Trypanosoma cruzi Tc00.1047053506755.160 (AAA ATPase, putative)

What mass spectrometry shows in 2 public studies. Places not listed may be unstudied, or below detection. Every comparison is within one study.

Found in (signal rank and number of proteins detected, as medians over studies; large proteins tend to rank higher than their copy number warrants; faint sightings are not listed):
  cultured cells: #760 of 3200 (1 study)
  epimastigotes: #1400 of 7500 (1 study)
  amastigotes: #1200 of 4700 (1 study)
  trypomastigotes: #1500 of 3400 (1 study)
  cultured cells (Trypanosoma cruzi with Rattus norvegicus): #1900 of 3100 (1 study)

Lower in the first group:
  metacyclic trypomastigotes vs epimastigotes, in Trypanosoma cruzi Sylvio X10 metacyclic trypomastigotes purified from culture vs Trypanosoma cruzi Sylvio X10 epimastigotes from axenic culture: 3.1× (n=4)
  amastigotes vs epimastigotes, in Trypanosoma cruzi Sylvio X10 amastigotes purified from infected H9-C2 cardiomyocyte cultures vs Trypanosoma cruzi Sylvio X10 epimastigotes from axenic culture: 3.9× (n=4)
  cell-derived trypomastigotes vs epimastigotes, in Trypanosoma cruzi Sylvio X10 cell culture-derived trypomastigotes from infected H9-C2 cardiomyocyte cultures vs Trypanosoma cruzi Sylvio X10 epimastigotes from axenic culture: 1.9× (n=4)